non-chaperonin molecular chaperone ATPase (CNAG_00334) in Cryptococcus neoformans

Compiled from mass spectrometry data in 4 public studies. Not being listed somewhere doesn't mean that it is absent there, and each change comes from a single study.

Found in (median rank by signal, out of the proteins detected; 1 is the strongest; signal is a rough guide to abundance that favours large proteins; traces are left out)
- cultured cells  no. 12 of 2700 (3 studies, 6 to 35)

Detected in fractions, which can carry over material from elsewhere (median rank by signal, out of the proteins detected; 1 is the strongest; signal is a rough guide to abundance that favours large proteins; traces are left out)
- cultured cells, cytoplasm  no. 28 of 820 (1 study)

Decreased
- DMEM at 37°C and 5% CO2 vs YPD at 30°C, wild type — Cryptococcus neoformans KN99 cells — 1.9x (n=4)